Staphylococcus aureus SAOUHSC_00074 – Periplasmic binding protein, putative

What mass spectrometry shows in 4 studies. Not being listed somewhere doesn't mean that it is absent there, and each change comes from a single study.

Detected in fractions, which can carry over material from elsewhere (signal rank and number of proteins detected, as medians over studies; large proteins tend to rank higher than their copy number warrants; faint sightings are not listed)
  cultured cells, culture medium	no. 190 of 800 (1 study)

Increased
  monensin-resistant mutant 1 vs susceptible parent strain — Staphylococcus aureus USA300 JE2 strains grown in Mueller-Hinton broth — 1.7x (n=2)
  monensin-resistant mutant 2 vs susceptible parent strain — Staphylococcus aureus USA300 JE2 strains grown in Mueller-Hinton broth — 4x (n=2)
  monensin-resistant mutant 3 vs susceptible parent strain — Staphylococcus aureus USA300 JE2 strains grown in Mueller-Hinton broth — 2.3x (n=2)
  monensin-resistant mutant 4 vs susceptible parent strain — Staphylococcus aureus USA300 JE2 strains grown in Mueller-Hinton broth — 5.1x (n=2)
  3.13 µM I16 vs DMSO, exponential phase — Staphylococcus aureus NCTC 8325 cultures in exponential growth phase — 1.8x (n=3)
  0.39 µM I16 vs DMSO, stationary phase — Staphylococcus aureus NCTC 8325 cultures in stationary growth phase — 1.7x (n=3)
  3.13 µM I16 vs DMSO, stationary phase — Staphylococcus aureus NCTC 8325 cultures in stationary growth phase — 2.4x (n=3)

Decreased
  ciprofloxacin-resistant vs ciprofloxacin-sensitive strain, both in TSB medium — ciprofloxacin-resistant Staphylococcus aureus (strain NCTC 8325 background) vs ciprofloxacin-sensitive Staphylococcus aureus (strain NCTC 8325 background) — 1.9x (n=3)